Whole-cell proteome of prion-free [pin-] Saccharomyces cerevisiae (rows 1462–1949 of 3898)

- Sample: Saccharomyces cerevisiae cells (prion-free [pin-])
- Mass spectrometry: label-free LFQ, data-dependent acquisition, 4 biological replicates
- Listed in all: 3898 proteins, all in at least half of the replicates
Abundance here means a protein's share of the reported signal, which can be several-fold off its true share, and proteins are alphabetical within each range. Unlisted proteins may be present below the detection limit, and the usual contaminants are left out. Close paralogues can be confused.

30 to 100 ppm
- ABD1 – mRNA cap guanine-N(7) methyltransferase
- ADI1 – Acireductone dioxygenase
- ADP1 – Probable ATP-dependent permease
- AIF1 – Apoptosis-inducing factor 1
- AIM21 – Altered inheritance of mitochondria protein 21
- AIM29 – Altered inheritance rate of mitochondria protein 29
- AIM41 – Altered inheritance of mitochondria protein 41, mitochondrial
- AIM46 – Altered inheritance of mitochondria protein 46, mitochondrial
- AKL1 – Serine/threonine-protein kinase AKL1
- ALB1 – Ribosome biogenesis protein ALB1
- ALE1 – Lysophospholipid acyltransferase
- ALG1 – Chitobiosyldiphosphodolichol beta-mannosyltransferase
- ALG12 – Dol-P-Man:Man(7)GlcNAc(2)-PP-Dol alpha-1,6-mannosyltransferase
- ALG2 – Alpha-1,3/1,6-mannosyltransferase ALG2
- ALG9 – Alpha-1,2-mannosyltransferase ALG9
- APD1 – Actin patches distal protein 1
- APL2 – AP-1 complex subunit beta-1
- APL3 – AP-2 complex subunit alpha
- APM3 – AP-3 complex subunit mu
- APN1 – Apurinic-apyrimidinic endonuclease 1
- ARC19 – Actin-related protein 2/3 complex subunit 4
- ARF2 – ADP-ribosylation factor 2
- ARH1 – Probable NADPH:adrenodoxin oxidoreductase, mitochondrial
- ARO9 – Aromatic amino acid aminotransferase 2
- ARP4 – Actin-related protein 4
- ARP5 – Actin-related protein 5
- ARP7 – Actin-related protein 7
- ARP8 – Actin-like protein ARP8
- AST1 – Protein AST1
- ATG42 – Vacuolar serine-type carboxypeptidase ATG42
- AVL9 – Late secretory pathway protein AVL9
- BEM3 – GTPase-activating protein BEM3
- BIO2 – Biotin synthase, mitochondrial
- BNA6 – Nicotinate-nucleotide pyrophosphorylase [carboxylating]
- BNA7 – Kynurenine formamidase
- BNI5 – Bud neck protein 5
- BPT1 – Bile pigment transporter 1
- BSP1 – F-actin capping regulator BSP1
- BUD20 – Bud site selection protein 20
- BUD21 – U3 small nucleolar RNA-associated protein 16
- BUD22 – Bud site selection protein 22
- BUD27 – Bud site selection protein 27
- BUD3 – Bud site selection protein 3
- CAB2 – Phosphopantothenate--cysteine ligase CAB2
- CAB3 – Coenzyme A biosynthesis protein 3
- CAB4 – Phosphopantetheine adenylyltransferase
- CAF16 – CCR4-associated factor 16
- CAF40 – Protein CAF40
- CBF1 – Centromere-binding protein 1
- CCP1 – Cytochrome c peroxidase, mitochondrial
- CDC1 – Cell division control protein 1
- CDC24 – Cell division control protein 24
- CDC42 – Cell division control protein 42
- CDC55 – Protein phosphatase PP2A regulatory subunit B
- CDC73 – Cell division control protein 73
- CDC9 – DNA ligase 1
- CEG1 – mRNA-capping enzyme subunit alpha
- CET1 – mRNA-capping enzyme subunit beta
- CFT1 – Protein CFT1
- CFT2 – Cleavage factor two protein 2
- CHO1 – CDP-diacylglycerol--serine O-phosphatidyltransferase
- CHS1 – Chitin synthase 1
- CIR2 – Probable electron transfer flavoprotein-ubiquinone oxidoreductase, mitochondrial
- CIS3 – Cell wall mannoprotein CIS3
- CKB1 – Casein kinase II subunit beta
- CKB2 – Casein kinase II subunit beta'
- CKI1 – Choline kinase
- CLP1 – mRNA cleavage and polyadenylation factor CLP1
- CMK1 – Calcium/calmodulin-dependent protein kinase I
- CMK2 – Calcium/calmodulin-dependent protein kinase II
- CMS1 – Protein CMS1
- COG6 – Conserved oligomeric Golgi complex subunit 6
- COG8 – Conserved oligomeric Golgi complex subunit 8
- COQ1 – Hexaprenyl pyrophosphate synthase, mitochondrial
- COQ6 – Ubiquinone biosynthesis monooxygenase COQ6, mitochondrial
- COT1 – Vacuolar zinc transporter COT1
- COX15 – Heme A synthase COX15
- CPR7 – Peptidyl-prolyl cis-trans isomerase CYP7
- CSL4 – Exosome complex component CSL4
- CSM1 – Monopolin complex subunit CSM1
- CTF4 – DNA polymerase alpha-binding protein
- CWH43 – Protein CWH43
- DAP2 – Dipeptidyl aminopeptidase B
- DBP7 – ATP-dependent RNA helicase DBP7
- DBP8 – ATP-dependent RNA helicase DBP8
- DCP1 – mRNA-decapping enzyme subunit 1
- DDI1 – DNA damage-inducible protein 1
- DDP1 – Diphosphoinositol polyphosphate phosphohydrolase DDP1
- DDR48 – Stress protein DDR48
- DID2 – Vacuolar protein-sorting-associated protein 46
- DIP5 – Dicarboxylic amino acid permease
- DNF1 – Phospholipid-transporting ATPase DNF1
- DOS2 – Protein DOS2
- DPB4 – DNA polymerase epsilon subunit D
- DPH1 – 2-(3-amino-3-carboxypropyl)histidine synthase subunit 1
- DPH6 – Diphthine--ammonia ligase
- DRS2 – Phospholipid-transporting ATPase DRS2
- DSD1 – D-serine dehydratase
- DSL1 – Protein transport protein DSL1
- DUG2 – Probable di- and tripeptidase DUG2
- DUS1 – tRNA-dihydrouridine(16/17) synthase [NAD(P)(+)]
- DUT1 – Deoxyuridine 5'-triphosphate nucleotidohydrolase
- ECM25 – Protein ECM25
- ECM32 – Putative ATP-dependent RNA helicase ECM32
- ECM4 – Glutathione S-transferase omega-like 2
- EDC3 – Enhancer of mRNA-decapping protein 3
- EFG1 – rRNA-processing protein EFG1
- EFM4 – Protein-lysine N-methyltransferase EFM4
- EFR3 – Protein EFR3
- EHD3 – Small ribosomal subunit protein mS47
- ELO1 – Fatty acid elongase 1
- ELO2 – Fatty acid elongase 2
- EMC10 – Endoplasmic reticulum membrane protein complex subunit 10
- EMC5 – ER membrane protein complex subunit 5
- ENP2 – Ribosome biogenesis protein ENP2
- ENT2 – Epsin-2
- ENT5 – Epsin-5
- EPS1 – ER-retained PMA1-suppressing protein 1
- ERG28 – Ergosterol biosynthetic protein 28
- ERG7 – Lanosterol synthase ERG7
- ERP4 – Protein ERP4
- ERV41 – ER-derived vesicles protein ERV41
- ESC1 – Silent chromatin protein ESC1
- ESF2 – Pre-rRNA-processing protein ESF2
- EXG2 – Glucan 1,3-beta-glucosidase 2
- EXO84 – Exocyst complex component EXO84
- FAT1 – Very long-chain fatty acid transport protein
- FCF2 – rRNA-processing protein FCF2
- FLC2 – Flavin carrier protein 2
- FMP27 – Protein FMP27, mitochondrial
- FOL1 – Folic acid synthesis protein FOL1
- FSH3 – Family of serine hydrolases 3
- FTR1 – Plasma membrane iron permease
- FUS3 – Mitogen-activated protein kinase FUS3
- GAA1 – GPI transamidase component GAA1
- GAD1 – Glutamate decarboxylase
- GCD10 – tRNA (adenine(58)-N(1))-methyltransferase non-catalytic subunit TRM6
- GCD14 – tRNA (adenine(58)-N(1))-methyltransferase catalytic subunit TRM61
- GET1 – Golgi to ER traffic protein 1
- GIM3 – Prefoldin subunit 4
- GLC3 – 1,4-alpha-glucan-branching enzyme
- GLC8 – Protein GLC8
- GLE2 – mRNA export factor GLE2
- GNA1 – Glucosamine 6-phosphate N-acetyltransferase
- GNT1 – Glucose N-acetyltransferase 1
- GOS1 – Golgi SNAP receptor complex member 1
- GPA1 – Guanine nucleotide-binding protein alpha-1 subunit
- GPT2 – Glycerol-3-phosphate O-acyltransferase 2
- GRH1 – GRASP65 homolog protein 1
- GRX4 – Monothiol glutaredoxin-4
- GSC2 – 1,3-beta-glucan synthase component GSC2
- GSY2 – Glycogen [starch] synthase isoform 2
- HAL5 – Serine/threonine-protein kinase HAL5
- HAT2 – Histone acetyltransferase type B subunit 2
- HBN1 – Putative nitroreductase HBN1
- HDA1 – Histone deacetylase HDA1
- HEL2 – E3 ubiquitin-protein ligase HEL2
- HEM13 – Oxygen-dependent coproporphyrinogen-III oxidase
- HIS6 – 1-(5-phosphoribosyl)-5-[(5-phosphoribosylamino)methylideneamino] imidazole-4-carboxamide isomerase
- HOC1 – Putative glycosyltransferase HOC1
- HPM1 – Histidine protein methyltransferase 1
- HRB1 – Serine/arginine (SR)-type shuttling mRNA binding protein HRB1
- HRK1 – Serine/threonine-protein kinase HRK1
- HRR25 – Casein kinase I homolog HRR25
- HSE1 – Class E vacuolar protein-sorting machinery protein HSE1
- ICT1 – 1-acylglycerol-3-phosphate O-acyltransferase ICT1
- IGO1 – mRNA stability protein IGO1
- IMP3 – U3 small nucleolar ribonucleoprotein protein IMP3
- INH1 – F(1)-ATPase inhibitor IF(1), mitochondrial
- INO80 – Chromatin-remodeling ATPase INO80
- IOC3 – ISWI one complex protein 3
- IRA2 – Inhibitory regulator protein IRA2
- ISD11 – Protein ISD11
- ISN1 – IMP-specific 5'-nucleotidase 1
- ISU2 – Iron sulfur cluster assembly protein 2, mitochondrial
- JIP5 – WD repeat-containing protein JIP5
- KAE1 – tRNA N6-adenosine threonylcarbamoyltransferase
- KAP114 – Importin subunit beta-5
- KAP122 – Importin beta-like protein KAP122
- KCS1 – Inositol hexakisphosphate kinase 1
- KEX1 – Pheromone-processing carboxypeptidase KEX1
- KRE5 – Killer toxin-resistance protein 5
- KTR4 – Probable mannosyltransferase KTR4
- LAA1 – AP-1 accessory protein LAA1
- LCP5 – U3 small nucleolar ribonucleoprotein protein LCP5
- LEM3 – Phospholipid-transporting ATPase accessory subunit LEM3
- LEO1 – RNA polymerase-associated protein LEO1
- LIP1 – Ceramide synthase subunit LIP1
- LNP1 – Endoplasmic reticulum junction formation protein lunapark
- LOA1 – Lysophosphatidic acid:oleoyl-CoA acyltransferase 1
- LOS1 – Exportin-T
- LSM4 – LSM complex subunit LSM4
- LSM7 – LSM complex subunit LSM7
- LTP1 – Low molecular weight phosphotyrosine protein phosphatase
- MAD1 – Spindle assembly checkpoint component MAD1
- MAK16 – Protein MAK16
- MAS1 – Mitochondrial-processing peptidase subunit beta
- MCM6 – DNA replication licensing factor MCM6
- MCT1 – Malonyl CoA-acyl carrier protein transacylase, mitochondrial
- MCX1 – ATP-dependent clpX-like chaperone, mitochondrial
- MCY1 – Putative mitochondrial cysteine synthase
- MET12 – Methylenetetrahydrofolate reductase 1
- MET3 – Sulfate adenylyltransferase
- MGM1 – Dynamin-like GTPase MGM1, mitochondrial
- MGR1 – Mitochondrial inner membrane i-AAA protease supercomplex subunit MGR1
- MHP1 – MAP-homologous protein 1
- MIA40 – Mitochondrial intermembrane space import and assembly protein 40
- MIC10 – MICOS complex subunit MIC10
- MIC19 – MICOS complex subunit MIC19
- MIC26 – MICOS subunit MIC26
- MLP2 – Protein MLP2
- MOT1 – TATA-binding protein-associated factor MOT1
- MPD2 – Protein disulfide isomerase MPD2
- MRP1 – Small ribosomal subunit protein mS43
- MRP4 – Small ribosomal subunit protein uS2m
- MRP7 – Large ribosomal subunit protein bL27m
- MRPL1 – Large ribosomal subunit protein uL1m
- MRPL17 – Large ribosomal subunit protein mL46
- MRPL23 – Large ribosomal subunit protein uL13m
- MRPL3 – Large ribosomal subunit protein mL44
- MSC6 – Meiotic sister-chromatid recombination protein 6, mitochondrial
- MSD1 – Aspartate--tRNA ligase, mitochondrial
- MSH6 – DNA mismatch repair protein MSH6
- MSS51 – Protein MSS51, mitochondrial
- MTR10 – mRNA transport regulator MTR10
- MVP1 – Sorting nexin MVP1
- MYO1 – Myosin-1
- MYO4 – Myosin-4
- NAB6 – RNA-binding protein NAB6
- NAT5 – N-alpha-acetyltransferase NAT5
- NBA1 – Protein NBA1
- NBR9 – Endonuclease NBR9
- NDC1 – Nucleoporin NDC1
- NGL2 – RNA exonuclease NGL2
- NNT1 – Protein N-terminal and lysine N-methyltransferase EFM7
- NOC3 – Nucleolar complex-associated protein 3
- NOC4 – Nucleolar complex protein 4
- NOP16 – Nucleolar protein 16
- NOT5 – General negative regulator of transcription subunit 5
- NRK1 – Nicotinamide riboside kinase
- NSG1 – Protein NSG1
- NSG2 – Protein NSG2
- NUP1 – Nucleoporin NUP1
- NUP100 – Nucleoporin NUP100/NSP100
- NUP49 – Nucleoporin NUP49/NSP49
- NUT1 – Mediator of RNA polymerase II transcription subunit 5
- NVJ2 – Nucleus-vacuole junction protein 2
- OCA1 – Putative tyrosine-protein phosphatase OCA1
- OCH1 – Initiation-specific alpha-1,6-mannosyltransferase
- OSH3 – Oxysterol-binding protein homolog 3
- OST3 – Dolichyl-diphosphooligosaccharide--protein glycosyltransferase subunit 3
- OYE3 – NADPH dehydrogenase 3
- PAF1 – RNA polymerase II-associated protein 1
- PAL1 – Protein PAL1
- PAM1 – Protein PAM1
- PBA1 – Proteasome chaperone 1
- PBP4 – Protein PBP4
- PBR1 – Uncharacterized oxidoreductase YNL181W
- PCC1 – EKC/KEOPS complex subunit PCC1
- PDR12 – ATP-dependent permease PDR12
- PDR15 – ATP-dependent permease PDR15
- PDR17 – Phosphatidylinositol transfer protein PDR17
- PEP3 – Vacuolar membrane protein PEP3
- PEP5 – E3 ubiquitin-protein ligase PEP5
- PET123 – Small ribosomal subunit protein mS26
- PEX19 – Peroxisomal membrane protein import receptor PEX19
- PFF1 – Vacuolar membrane protease
- PIC2 – Mitochondrial phosphate carrier protein 2
- PIN3 – [PSI+] inducibility protein 3
- PIS1 – CDP-diacylglycerol--inositol 3-phosphatidyltransferase
- PKC1 – Protein kinase C-like 1
- PLB1 – Lysophospholipase 1
- POL1 – DNA polymerase alpha catalytic subunit A
- POL12 – DNA polymerase alpha subunit B
- POL3 – DNA polymerase delta catalytic subunit
- POM34 – Nucleoporin POM34
- PRM15 – Phosphoribomutase
- PRP6 – Pre-mRNA-splicing factor 6
- PRP8 – Pre-mRNA-splicing factor 8
- PRS2 – Ribose-phosphate pyrophosphokinase 2
- PSG1 – PMA1 stabilization in the Golgi protein 1
- PSP1 – Protein PSP1
- PTA1 – Pre-tRNA-processing protein PTA1
- PTC7 – Protein phosphatase 2C homolog 7, mitochondrial
- PTI1 – Protein PTI1
- PTM1 – Membrane protein PTM1
- PTR2 – Peptide transporter PTR2
- PUF4 – Pumilio homology domain family member 4
- QCR6 – Cytochrome b-c1 complex subunit 6, mitochondrial
- RAD27 – Flap endonuclease 1
- RBK1 – Ribokinase
- RCN2 – Regulator of calcineurin 2
- RDH54 – DNA repair and recombination protein RDH54
- REG1 – Resistance to glucose repression protein 1
- REH1 – Cytoplasmic 60S subunit biogenesis factor REH1
- REP1 – Partitioning protein REP1
- REP2 – Partitioning protein REP2
- RER1 – Protein RER1
- REX2 – Oligoribonuclease, mitochondrial
- RFA3 – Replication factor A protein 3
- RFC5 – Replication factor C subunit 5
- RFS1 – Protein RFS1
- RGD2 – Rho-GTPase-activating protein RGD2
- RGR1 – Mediator of RNA polymerase II transcription subunit 14
- RHB1 – GTP-binding protein RHB1
- RHO5 – GTP-binding protein RHO5
- RKM4 – Ribosomal lysine N-methyltransferase 4
- RMD9 – RNA-binding protein RMD9, mitochondrial
- RNT1 – Ribonuclease 3
- ROT2 – Glucosidase 2 subunit alpha
- RPB10 – DNA-directed RNA polymerases I, II, and III subunit RPABC5
- RPB7 – DNA-directed RNA polymerase II subunit RPB7
- RPB9 – DNA-directed RNA polymerase II subunit RPB9
- RPC34 – DNA-directed RNA polymerase III subunit RPC6
- RPC53 – DNA-directed RNA polymerase III subunit RPC4
- RPD3 – Histone deacetylase RPD3
- RPF1 – Ribosome production factor 1
- RPN13 – 26S proteasome regulatory subunit RPN13
- RPO26 – DNA-directed RNA polymerases I, II, and III subunit RPABC2
- RRP14 – Ribosomal RNA-processing protein 14
- RRP15 – Ribosomal RNA-processing protein 15
- RRP42 – Exosome complex component RRP42
- RRP43 – Exosome complex component RRP43
- RRP46 – Exosome complex component RRP46
- RSC2 – Chromatin structure-remodeling complex subunit RSC2
- RSC3 – Chromatin structure-remodeling complex protein RSC3
- RSC58 – Chromatin structure-remodeling complex protein RSC58
- RSC9 – Chromatin structure-remodeling complex subunit RSC9
- RSM23 – Small ribosomal subunit protein mS29
- RSM26 – Small ribosomal subunit protein mS42
- RTC3 – Restriction of telomere capping protein 3
- RTF1 – RNA polymerase-associated protein RTF1
- RTS1 – Serine/threonine-protein phosphatase 2A 56 kDa regulatory subunit delta isoform
- RTT103 – Regulator of Ty1 transposition protein 103
- RTT106 – Histone chaperone RTT106
- RUD3 – GRIP domain-containing protein RUD3
- SAP155 – SIT4-associating protein SAP155
- SAP185 – SIT4-associating protein SAP185
- SAP190 – SIT4-associating protein SAP190
- SBH2 – Protein transport protein SBH2
- SCH9 – Serine/threonine-protein kinase SCH9
- SCS7 – Ceramide very long chain fatty acid hydroxylase SCS7
- SCW10 – Probable family 17 glucosidase SCW10
- SDO1 – Ribosome maturation protein SDO1
- SDS24 – Protein SDS24
- SEC1 – Protein transport protein SEC1
- SEC3 – Exocyst complex component SEC3
- SEC62 – Translocation protein SEC62
- SEC72 – Translocation protein SEC72
- SED4 – Putative guanine nucleotide-exchange factor SED4
- SEG1 – Eisosome protein SEG1
- SER3 – D-3-phosphoglycerate dehydrogenase 1
- SFB2 – SED5-binding protein 2
- SFH1 – Chromatin structure-remodeling complex subunit SFH1
- SGD1 – Suppressor of glycerol defect protein 1
- SGT1 – Protein SGT1
- SGV1 – Serine/threonine-protein kinase BUR1
- SHE2 – SWI5-dependent HO expression protein 2
- SHE3 – SWI5-dependent HO expression protein 3
- SHE4 – SWI5-dependent HO expression protein 4
- SHQ1 – Protein SHQ1
- SIN4 – Mediator of RNA polymerase II transcription subunit 16
- SIR4 – Regulatory protein SIR4
- SKI8 – Antiviral protein SKI8
- SKT5 – Chitin synthase regulator SKT5
- SLH1 – RQC trigger complex helicase SLH1
- SLK19 – Kinetochore protein SLK19
- SLX9 – Ribosome biogenesis protein SLX9
- SMC1 – Structural maintenance of chromosomes protein 1
- SMC3 – Structural maintenance of chromosomes protein 3
- SMD3 – Small nuclear ribonucleoprotein Sm D3
- SMF3 – Iron transporter SMF3
- SMI1 – Cell wall assembly regulator SMI1
- SMM1 – tRNA-dihydrouridine(20) synthase [NAD(P)+]
- SNC1 – Synaptobrevin homolog 1
- SNC2 – Synaptobrevin homolog 2
- SNF7 – Vacuolar-sorting protein SNF7
- SNT1 – Probable DNA-binding protein SNT1
- SNX4 – Sorting nexin-4
- SOF1 – Protein SOF1
- SOL2 – 6-phosphogluconolactonase-like protein 2
- SOP4 – Protein SOP4
- SPC3 – Signal peptidase complex subunit 3
- SPT15 – TATA-box-binding protein
- SPT4 – Transcription elongation factor SPT4
- SRC1 – Inner nuclear membrane protein SRC1
- SRO7 – Lethal(2) giant larvae protein homolog SRO7
- SRP14 – Signal recognition particle subunit SRP14
- SSF1 – Ribosome biogenesis protein SSF1
- SSM4 – ERAD-associated E3 ubiquitin-protein ligase DOA10
- SSQ1 – Iron-sulfur cluster biogenesis chaperone, mitochondrial
- SST2 – Protein SST2
- STB3 – Protein STB3
- STE2 – Pheromone alpha factor receptor
- STE4 – Guanine nucleotide-binding protein subunit beta
- STV1 – V-type proton ATPase subunit a, Golgi isoform
- SUR2 – Sphingolipid C4-hydroxylase SUR2
- SWI3 – SWI/SNF complex subunit SWI3
- SYH1 – SMY2 homolog 2
- SYO1 – Synchronized import protein 1
- TAF12 – SAGA complex/transcription factor TFIID complex subunit TAF12
- TAT1 – Valine/tyrosine/tryptophan amino-acid permease 1
- TBF1 – Protein TBF1
- TCD1 – tRNA threonylcarbamoyladenosine dehydratase 1
- TDA10 – Probable ATP-dependent kinase TDA10
- TDA3 – Putative oxidoreductase TDA3
- TFG1 – Transcription initiation factor IIF subunit alpha
- TFG2 – Transcription initiation factor IIF subunit beta
- TFS1 – Carboxypeptidase Y inhibitor
- TIM13 – Mitochondrial import inner membrane translocase subunit TIM13
- TIM54 – Mitochondrial import inner membrane translocase subunit TIM54
- TIM8 – Mitochondrial import inner membrane translocase subunit TIM8
- TMA16 – Translation machinery-associated protein 16
- TOM5 – Mitochondrial import receptor subunit TOM5
- TOM7 – Mitochondrial import receptor subunit TOM7
- TOP1 – DNA topoisomerase 1
- TPK2 – cAMP-dependent protein kinase type 2
- TRL1 – tRNA ligase
- TRM11 – tRNA (guanine(10)-N(2))-methyltransferase
- TRM2 – tRNA (uracil(54)-C(5))-methyltransferase
- TRM44 – tRNA (uracil-O(2)-)-methyltransferase
- TRM7 – tRNA (cytidine(32)/guanosine(34)-2'-O)-methyltransferase
- TRX3 – Thioredoxin-3, mitochondrial
- TSC10 – 3-ketodihydrosphingosine reductase TSC10
- TSC13 – Very-long-chain enoyl-CoA reductase
- TSR2 – Pre-rRNA-processing protein TSR2
- TVP18 – Golgi apparatus membrane protein TVP18
- UBC9 – SUMO-conjugating enzyme UBC9
- UBP14 – Ubiquitin carboxyl-terminal hydrolase 14
- UBP15 – Ubiquitin carboxyl-terminal hydrolase 15
- UBX4 – UBX domain-containing protein 4
- UFD1 – Ubiquitin fusion degradation protein 1
- UME1 – Transcriptional regulatory protein UME1
- URB2 – Nucleolar pre-ribosomal-associated protein 2
- VAC14 – Vacuole morphology and inheritance protein 14
- VAN1 – Mannan polymerase I complex VAN1 subunit
- VBA4 – Vacuolar basic amino acid transporter 4
- VCX1 – Vacuolar calcium ion transporter
- VMA16 – V-type proton ATPase subunit c''
- VMA22 – Vacuolar ATPase assembly protein VMA22
- VOA1 – V0 assembly protein 1
- VPS27 – Vacuolar protein sorting-associated protein 27
- VPS35 – Vacuolar protein sorting-associated protein 35
- VPS5 – Vacuolar protein sorting-associated protein 5
- VPS9 – Vacuolar protein sorting-associated protein 9
- VRG4 – GDP-mannose transporter 1
- WWM1 – WW domain-containing protein WWM1
- XPT1 – Xanthine phosphoribosyltransferase 1
- YBP1 – YAP1-binding protein 1
- YBR056W – Uncharacterized glycosyl hydrolase YBR056W
- YBR096W – Probable thioesterase YBR096W
- YBR126W-A – Uncharacterized protein YBR126W-A
- YBR137W – UPF0303 protein YBR137W
- YCR016W – Uncharacterized protein YCR016W
- YCR087C-A – UPF0743 protein YCR087C-A
- YCR090C – UPF0587 protein YCR090C
- YDR476C – Uncharacterized protein YDR476C
- YER134C – Putative magnesium-dependent phosphatase YER134C
- YET1 – Endoplasmic reticulum transmembrane protein 1
- YFR016C – Uncharacterized protein YFR016C
- YGL082W – Uncharacterized protein YGL082W
- YGR210C – Uncharacterized GTP-binding protein YGR210C
- YHR112C – Uncharacterized trans-sulfuration enzyme YHR112C
- YHR127W – Uncharacterized protein YHR127W
- YIL002W-A – Uncharacterized protein YIL002W-A
- YJL068C – S-formylglutathione hydrolase
- YJR096W – Uncharacterized oxidoreductase YJR096W
- YKL069W – Free methionine-R-sulfoxide reductase
- YKL100C – Probable intramembrane protease YKL100C
- YLR108C – BTB/POZ domain-containing protein YLR108C
- YLR118C – Acyl-protein thioesterase 1
- YLR126C – Putative glutamine amidotransferase YLR126C
- YLR225C – Uncharacterized SVF1-like protein YLR225C
- YLR287C – Uncharacterized protein YLR287C
- YML079W – Uncharacterized protein YML079W
- YML108W – Uncharacterized protein YML108W
- YMR074C – Uncharacterized protein YMR074C
- YMR295C – Uncharacterized protein YMR295C
- YNL040W – Putative alanyl-tRNA editing protein alaX
- YNL108C – Uncharacterized protein YNL108C
- YOL036W – Uncharacterized protein YOL036W
- YPP1 – Cargo-transport protein YPP1
- YPR114W – Uncharacterized TLC domain-containing protein YPR114W
- YPR127W – Putative pyridoxal reductase
- YRB2 – Ran-specific GTPase-activating protein 2
- YSH1 – Endoribonuclease YSH1
- YTA7 – ATPase histone chaperone YTA7
- YUH1 – Ubiquitin carboxyl-terminal hydrolase YUH1